# Homo sapiens APIP (Methylthioribulose-1-phosphate dehydratase) [Q96GX9] (entries 1 to 292 of 585)

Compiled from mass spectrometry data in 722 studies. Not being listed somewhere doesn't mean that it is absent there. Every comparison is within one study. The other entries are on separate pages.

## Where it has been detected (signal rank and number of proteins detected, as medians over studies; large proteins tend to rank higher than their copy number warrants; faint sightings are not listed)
H460 cells  #930 of 6500 (1 study)
iPSC-derived midbrain progenitor cells  #980 of 6700 (1 study)
HEK293 Flp-In cells  #1100 of 8400 (1 study)
MD55A3 cells  #1200 of 7700 (1 study)
germinal vesicle oocytes  #1000 of 6000 (1 study)
K029A cells  #1100 of 6600 (1 study)
gastric cancer cell lines  #1300 of 7500 (1 study)
T2 cells  #1000 of 4700 (1 study)
HEK293T cells (Homo sapiens with Severe acute respiratory syndrome coronavirus 2)  #1100 of 5200 (1 study)
QBI-293 cells  #1300 of 7000 (1 study)
iPSC-derived microglia  #1300 of 6500 (3 studies, 820 to 1500)
OECM-1 cells  #1300 of 6700 (1 study)
prostate cancer organoids  #1400 of 7100 (1 study)
lymphoma cell lines  #1600 of 9100 (1 study)
cultured breast cell line  #1400 of 6900 (1 study)
MelJuSo cells  #1500 of 6700 (1 study)
K562 cells  #1400 of 6100 (21 studies, middle half 1300 to 2000)
KBM-7 cells  #1600 of 7500 (1 study)
LP-1 cells  #1700 of 8100 (1 study)
SW620 cells  #1500 of 6700 (4 studies, 1200 to 2000)
OPM-2 cells  #1700 of 8100 (1 study)
HL-60 cells  #1400 of 5700 (3 studies, 1200 to 3200)
T-ALL cells  #1600 of 7500 (1 study)
Jurkat cells  #1500 of 6500 (15 studies, middle half 1400 to 2000)
LM2 cells  #1700 of 7400 (1 study)
SW1990 cells  #1600 of 7000 (1 study)
mobilized peripheral blood CD34+ cells  #1800 of 8300 (1 study)
Ramos cells  #1500 of 5500 (4 studies, 1300 to 2000)
pancreatic cancer cells  #1700 of 7000 (2 studies, 1400 to 2000)
patient-derived tumoroids  #1600 of 6600 (1 study)
leukemic stem/progenitor cells  #1800 of 7800 (1 study)
monocyte-derived macrophages  #1600 of 5800 (5 studies, 910 to 3400)
pancreatic cancer cell lines  #1300 of 3500 (1 study)
Ewing sarcoma cells  #1800 of 7300 (1 study)
iPSC-derived cardiomyocyte differentiation culture  #1400 of 4400 (1 study)
synovial membrane  #1800 of 7000 (1 study)
HEK293A cells  #1400 of 4400 (1 study)
SNU-C5 cells (Homo sapiens with Escherichia coli)  #2100 of 9100 (1 study)
nasal epithelium ALI culture  #1400 of 4300 (1 study)
melanoma  #1900 of 7400 (2 studies, 1000 to 2800)
type 2 skeletal muscle fibers  #980 of 1900 (1 study)
cervical squamous cell carcinoma cells  #1800 of 6300 (1 study)
nasal epithelium ALI culture (Homo sapiens with Severe acute respiratory syndrome coronavirus 2)  #1500 of 4300 (1 study)
sputum  #1200 of 2600 (1 study)
HAP1 cells  #1900 of 7100 (11 studies, middle half 1600 to 2500)
thymus  #1300 of 3100 (1 study)
neurons  #1800 of 5800 (1 study)
Calu-3 cells (Homo sapiens with Severe acute respiratory syndrome coronavirus 2)  #2000 of 7400 (4 studies, 1400 to 2400)
LS180 cells  #2400 of 11000 (1 study)
breast tumor  #1600 of 4600 (3 studies, 1500 to 2900)
hESC-derived organoids  #2000 of 7200 (1 study)
double-positive cells  #1800 of 5800 (1 study)
SNU-C5 cells  #2100 of 8000 (1 study)
RD cells (Homo sapiens with Enterovirus A71)  #1200 of 2600 (1 study)
pleura  #1800 of 5500 (1 study)
B-ALL cells  #1000 of 1800 (1 study)
THP-1 macrophages (Homo sapiens with Vaccinia virus)  #2100 of 7200 (1 study)
MDA-MB-468 cells  #1900 of 6200 (4 studies, 1400 to 3300)
brain endothelial cells  #2300 of 8500 (1 study)
PANC-1 and stellate cell co-culture  #1200 of 2200 (1 study)
iPSC-derived macrophages  #1800 of 5300 (3 studies, 1300 to 2100)
MOLT-4 cells  #1900 of 5600 (2 studies, 1400 to 2300)
brain organoids (Homo sapiens with Oropouche virus)  #1800 of 5200 (1 study)
AMO-1 cells  #1800 of 5300 (1 study)
HD-MB03 cells  #1700 of 4300 (2 studies, 1300 to 2000)
type 1 skeletal muscle fibers  #1100 of 1900 (1 study)
MDA-MB-415 cells  #1600 of 4000 (1 study)
HEL cells  #1900 of 5500 (1 study)
lymph node perfusate  #990 of 1500 (1 study)
SW480 cells  #2200 of 6900 (7 studies, 1500 to 3000)
pancreatic neuroendocrine neoplasm  #2200 of 7000 (1 study)
interventricular septum  #1900 of 5400 (1 study)
choroid plexus organoids  #2100 of 6300 (1 study)
T cells  #1400 of 3000 (3 studies, 1200 to 2700)
microglia  #2200 of 7200 (1 study)
iPSC-derived neuronal cells  #2300 of 7600 (1 study)
macrophages  #1600 of 3900 (1 study)
BLM cells  #2300 of 7700 (1 study)
HCT-15 cells  #2000 of 5900 (2 studies, 1800 to 2300)
colorectal cancer organoids  #2100 of 6200 (3 studies, 1200 to 3400)
TIG-3 cells  #2200 of 6700 (1 study)
AML blasts  #2000 of 5800 (2 studies, 1300 to 2800)
H1299 cells  #2300 of 7300 (3 studies, 2200 to 3500)
ABC-1 cells  #1600 of 3300 (1 study)
A-498 cells  #2300 of 7400 (1 study)
MCF10A cells  #2300 of 7300 (4 studies, 1200 to 3600)
THP-1 macrophages  #1900 of 4900 (7 studies, 1100 to 3200)
HT-29 cells  #2400 of 7500 (5 studies, 1800 to 3300)
cancer-associated fibroblasts  #2200 of 6700 (2 studies, 1700 to 2800)
DLD-1 cells  #2200 of 6600 (5 studies, 1800 to 4300)
EBC-1 cells  #2300 of 7100 (1 study)
AML cells  #2100 of 6000 (3 studies, 910 to 3200)
pancreatic ductal adenocarcinoma xenograft (Homo sapiens with Mus musculus)  #1500 of 2800 (1 study)
NCI-H292 cells  #2100 of 6000 (1 study)
HK-2 cells (Homo sapiens with Severe acute respiratory syndrome coronavirus 2)  #1800 of 4300 (1 study)
kidney  #2200 of 6400 (1 study)
SNU-423 cells  #2300 of 6600 (1 study)
cholangiocytes  #2400 of 7500 (1 study)
SUP-T1 cells  #1500 of 2700 (2 studies, 1000 to 1900)
Caco-2 cells  #2400 of 7100 (2 studies, 1800 to 3000)
MIA PaCa-2 cells  #2200 of 6100 (8 studies, middle half 1500 to 2500)
PSN1 cells  #2700 of 8900 (1 study)
MO3.13 cells  #1600 of 3200 (1 study)
lung  #2400 of 7300 (4 studies, 2100 to 3000)
neural progenitor cells  #2300 of 6700 (2 studies, 1900 to 2700)
SUM159PT cells  #2200 of 6000 (4 studies, 2000 to 3600)
1BR3-hTERT cells  #2500 of 7400 (1 study)
Merkel cell carcinoma xenograft tumor (Homo sapiens with Mus musculus)  #3000 of 11000 (1 study)
MM.1S cells  #2100 of 5600 (8 studies, middle half 1800 to 2300)
MCF7 and T47D cells  #2500 of 7400 (1 study)
SKOV3-IP1 cells  #2300 of 6300 (1 study)
SK-N-BE(2) cells  #2300 of 6600 (2 studies, 2200 to 2500)
articular chondrocytes  #2500 of 7200 (1 study)
NALM-6 cells  #2600 of 8100 (1 study)
adrenal gland  #2400 of 6900 (2 studies, 1800 to 3000)
bladder cancer cell lines  #2000 of 4900 (1 study)
LS174T cells  #2000 of 4700 (2 studies, 1900 to 2100)
colon cancer cells  #2300 of 6100 (1 study)
Kasumi-1 cells  #2000 of 4500 (3 studies, 1500 to 3000)
A673 cells  #2300 of 5900 (2 studies, 1700 to 2800)
iPSC-derived retinal pigment epithelium  #2600 of 7600 (1 study)
HFFF2 cells (Homo sapiens with Human betaherpesvirus 5)  #2400 of 6800 (1 study)
lung endothelial cells  #2700 of 8500 (1 study)
fibroblasts (Homo sapiens with human cytomegalovirus)  #2400 of 6600 (1 study)
imBMEP-A cells  #1800 of 3500 (1 study)
T24 cells  #2600 of 7700 (2 studies, 2500 to 2700)
seminal vesicle  #1300 of 1800 (1 study)
monocyte-derived mature dendritic cells  #1800 of 3900 (1 study)
prostate  #1500 of 2500 (3 studies, 1300 to 4400)
CD8+ T cell clones  #1600 of 2800 (1 study)
coronary artery endothelial cells  #2100 of 4800 (2 studies, 1300 to 2900)
monocyte-derived mature dendritic cells (Homo sapiens with Human alphaherpesvirus 1)  #1900 of 3900 (1 study)
lung tumor  #2400 of 6600 (3 studies, 1600 to 3800)
HMy2.C1R cells  #2700 of 7700 (1 study)
kidney tubules  #2100 of 5000 (1 study)
KMS-34 cells  #2100 of 4700 (1 study)
kidney endothelial cells  #2800 of 8500 (1 study)
Calu-3 cells  #2600 of 7400 (2 studies, 2300 to 3000)
A549 cells (Homo sapiens with Severe acute respiratory syndrome coronavirus 2)  #2400 of 6000 (2 studies, 2200 to 2600)
glioma stem cells  #2900 of 8500 (2 studies, 2400 to 3300)
neutrophils  #1900 of 3900 (2 studies, 1200 to 2700)
prostate cancer cells  #3100 of 9600 (1 study)
CD4+CCR6+ T cells  #2200 of 5000 (1 study)
HFFF-TERT fibroblasts (Homo sapiens with Human betaherpesvirus 5)  #2600 of 7000 (2 studies)
medulla oblongata  #1700 of 2900 (1 study)
HT-1080 cells  #2900 of 8200 (3 studies, 2200 to 5000)
monocytes  #2000 of 3900 (1 study)
telencephalic organoids  #2400 of 5900 (1 study)
gingival fibroblasts (Homo sapiens with Human alphaherpesvirus 1)  #2300 of 5200 (1 study)
granulosa cells  #2400 of 5700 (1 study)
A549-hACE2 cells  #2600 of 6700 (1 study)
peripheral blood leukocytes  #2000 of 4100 (1 study)
thoracic aorta  #2600 of 6800 (1 study)
glioblastoma stem cells  #1900 of 3400 (1 study)
ovarian tumor  #2700 of 7300 (3 studies, 1800 to 3300)
SK-OV-3 cells  #2200 of 4800 (3 studies, 2000 to 2400)
cancer cell lines  #2700 of 6900 (2 studies, 2000 to 3300)
diffuse intrinsic pontine glioma cells  #2000 of 3800 (1 study)
NCI-H1975 cells  #2900 of 7900 (1 study)
Panc-1 cells  #2500 of 6200 (6 studies, 1200 to 3400)
HCCLM3 cells  #2500 of 5800 (1 study)
chronic lymphocytic leukemia cells  #2100 of 4000 (2 studies, 1900 to 2200)
muscle-tendon tissue  #1800 of 3000 (1 study)
myocardium  #2500 of 6000 (1 study)
kidney cortex  #2200 of 4600 (2 studies, 2200 to 2300)
A549 cells (Homo sapiens with Influenza A virus)  #2700 of 7100 (4 studies, 2000 to 3200)
Caco-2 cells (Homo sapiens with Severe acute respiratory syndrome coronavirus 2)  #2500 of 6100 (2 studies, 2100 to 3000)
A549-hACE2 cells (Homo sapiens with Severe acute respiratory syndrome coronavirus 2)  #2700 of 6700 (1 study)
pancreatic tumor  #3000 of 8200 (2 studies, 2200 to 3700)
midbrain organoids  #2600 of 6300 (1 study)
GSC456 glioblastoma stem cells  #2700 of 7000 (1 study)
intermediate monocytes  #2100 of 4100 (1 study)
HFFF2 cells  #2700 of 6700 (1 study)
MV4-11 cells  #2700 of 6700 (4 studies, 1900 to 3400)
HUVEC  #2900 of 7500 (4 studies, 2400 to 3300)
MRC-5 cells  #2500 of 5900 (1 study)
bone marrow stromal stem cells  #2000 of 3700 (1 study)
OCI-AML5 cells  #2500 of 5900 (1 study)
MRC-5 cells (Homo sapiens with Simian adenovirus Y25 with Severe acute respiratory syndrome coronavirus 2)  #2500 of 5900 (1 study)
fibroblasts (Homo sapiens with Murine respirovirus)  #2800 of 7300 (1 study)
CD8+ T cells  #1800 of 2900 (1 study)
HEK293T cells  #2600 of 6200 (31 studies, middle half 2200 to 3200)
BT-474 cells  #2600 of 6100 (3 studies, 2000 to 3200)
uterine fluid  #1600 of 2400 (1 study)
NCI-H929 cells  #3100 of 8500 (1 study)
liver endothelial cells  #3100 of 8400 (1 study)
SK-MEL-28 cells  #3500 of 11000 (1 study)
mesangial cells  #2800 of 6800 (1 study)
peripheral blood mononuclear cells  #2600 of 6100 (4 studies, 2000 to 4200)
HEK293 cells  #2800 of 7100 (32 studies, middle half 2200 to 3500)
MCF-7 cells  #2700 of 6400 (19 studies, middle half 2500 to 3400)
kidney tubulointerstitium  #2800 of 6800 (1 study)
SK-MEL-239 cells  #2300 of 4700 (1 study)
iPSC-derived midbrain dopaminergic neurons  #2800 of 6800 (2 studies, 1700 to 3800)
GAMG cells  #2800 of 7000 (2 studies, 2700 to 2900)
ovarian clear cell carcinoma cells  #2600 of 6100 (1 study)
Hep3B2.1-7 cells  #2700 of 6600 (1 study)
SK-N-BE(2) cells (Homo sapiens with Human alphaherpesvirus 3)  #2500 of 5600 (1 study)
colon  #2600 of 5800 (2 studies, 2200 to 3000)
THP-1 cells  #2700 of 6100 (8 studies, middle half 2100 to 3500)
endometrium  #2100 of 4000 (1 study)
RKO cells  #2900 of 7000 (5 studies, 2500 to 3100)
esophagus  #2700 of 6000 (1 study)
22Rv1 cells  #2600 of 5500 (4 studies, 2400 to 3000)
CD34+ hematopoietic stem/progenitor cells  #2900 of 7000 (1 study)
T47D cells  #2400 of 4800 (3 studies, 1200 to 2800)
KG-1a cells  #2700 of 6000 (1 study)
PC-3 cells  #2900 of 6900 (7 studies, 2000 to 3500)
BJ-5ta cells  #2800 of 6400 (1 study)
HMC3 cells  #3100 of 8100 (2 studies, 2600 to 3700)
bone marrow plasma cells  #2500 of 4900 (2 studies, 2200 to 2700)
medulloblastoma  #3100 of 7700 (2 studies, 2000 to 4100)
LOUCY cells  #2100 of 3600 (1 study)
SK-N-BE(2)-C cells  #2400 of 4700 (1 study)
MOLT-16 cells  #2000 of 3400 (1 study)
cardiac endothelial cells  #3200 of 8400 (1 study)
SaOS-2 cells  #2600 of 5400 (2 studies, 1900 to 3200)
breast  #2900 of 6600 (2 studies, 2800 to 2900)
U-87 MG cells  #3100 of 7900 (2 studies, 2600 to 3700)
KG-1 cells  #2700 of 6000 (1 study)
2102Ep cells  #2000 of 3200 (1 study)
H441 cells  #3100 of 7700 (2 studies, 3000 to 3200)
GP2d cells  #2800 of 6200 (1 study)
colorectal tumor  #2800 of 6100 (3 studies, 2100 to 3000)
WM239A cells  #3000 of 7200 (1 study)
HCC1937 cells  #2300 of 4100 (1 study)
hematopoietic stem cells  #2100 of 3500 (1 study)
aortic endothelial cells  #3300 of 8600 (1 study)
KURAMOCHI cells  #2600 of 5100 (1 study)
endothelial colony forming cells  #3300 of 8300 (1 study)
AC16 cells (Homo sapiens with Severe acute respiratory syndrome coronavirus 2)  #2400 of 4400 (1 study)
JJN-3 cells  #3300 of 8400 (1 study)
cerebral organoids  #3100 of 7200 (4 studies, 1700 to 4700)
HMEC-1 cells  #2100 of 3300 (1 study)
T-REx-293 cells  #3000 of 7100 (2 studies, 2900 to 3200)
mammary epithelial and breast cancer cell lines  #2400 of 4300 (1 study)
Ishikawa cells  #2700 of 5400 (2 studies, 2300 to 3000)
MDA-MB-231 cells  #2800 of 5900 (19 studies, middle half 2400 to 3100)
UT-7 cells  #2800 of 5900 (1 study)
lentoid bodies  #3400 of 8700 (1 study)
blood neutrophils  #2300 of 4000 (7 studies, 550 to 2600)
H1792 cells  #2000 of 2900 (1 study)
soleus muscle  #2500 of 4700 (2 studies)
skull  #2100 of 3300 (1 study)
MFM223 and MDA-MB-231 cells  #3000 of 6900 (1 study)
pancreatic islets  #3000 of 6900 (1 study)
differentiated neural progenitor cells  #2800 of 5900 (1 study)
JeKo-1 cells  #2700 of 5500 (1 study)
1321N1 cells  #3800 of 11000 (1 study)
stratum corneum  #2200 of 3500 (1 study)
A375R cells  #2800 of 5600 (1 study)
HPB-ALL cells  #2100 of 3200 (1 study)
tonsil  #2600 of 5000 (1 study)
PLB-985 cells  #2900 of 5900 (1 study)
intestinal organoid monolayers (Homo sapiens with microbial community)  #3000 of 6300 (1 study)
colon mucosa  #2600 of 4900 (1 study)
skin  #2700 of 5300 (2 studies, 1800 to 3700)
SW1463 cells  #3500 of 8600 (1 study)
naive T cells  #2800 of 5400 (1 study)
monocyte-derived mature dendritic cells (Homo sapiens with Human alphaherpesvirus 2)  #2300 of 3900 (1 study)
A2780 cells  #3200 of 7300 (3 studies, 3100 to 3400)
CCRF-CEM cells  #2300 of 3600 (1 study)
A549 cells  #3100 of 6900 (21 studies, middle half 2500 to 3900)
A431/CCKBR cells  #2200 of 3500 (1 study)
neuroblastoma cells  #2300 of 3800 (1 study)
thyroid gland  #2400 of 4100 (2 studies, 2200 to 2700)
stem cell-derived islets  #2600 of 4700 (1 study)
MKL-1 cells (Homo sapiens with Merkel cell polyomavirus)  #2400 of 3900 (1 study)
NCI-H660 cells  #3700 of 9500 (1 study)
NB4 cells  #2700 of 4900 (2 studies, 1900 to 3500)
heart left ventricle  #2800 of 5500 (3 studies, 1800 to 3200)
dermal microvascular endothelial cells  #3100 of 6500 (1 study)
SIG-M5 cells  #2900 of 5800 (1 study)
ME-1 cells  #2900 of 5800 (1 study)
mature monocyte-derived dendritic cells (Homo sapiens with human herpesvirus 1)  #2400 of 3800 (1 study)
induced pluripotent stem cells  #3400 of 7800 (13 studies, middle half 3000 to 3600)
Flp-In 293 cells  #3400 of 7700 (1 study)
MEL202 R625G-DEG cells  #3400 of 7900 (1 study)
HCT116 cells  #3100 of 6300 (21 studies, middle half 2700 to 3300)
BT-549 cells  #3000 of 5900 (2 studies, 2900 to 3000)
LS1034 cells  #3500 of 7900 (1 study)
retinal pigment epithelium  #3300 of 7100 (1 study)
AsPC-1 cells  #2900 of 5300 (2 studies, 2500 to 3200)
LPS141 cells  #3200 of 6600 (1 study)
A375 cells  #3000 of 6000 (12 studies, middle half 2400 to 3200)
iPSC-derived endothelial cells  #3200 of 6700 (1 study)
WaGa cells (Homo sapiens with Merkel cell polyomavirus)  #2600 of 4200 (1 study)
MEG-01 cells  #3400 of 7300 (2 studies, 2500 to 4200)
cultured adipocytes  #3100 of 6000 (1 study)
RC-K8 cells  #3500 of 7800 (1 study)
SNU-387 cells  #3100 of 6300 (2 studies, 1900 to 4400)
hippocampus  #2500 of 4100 (1 study)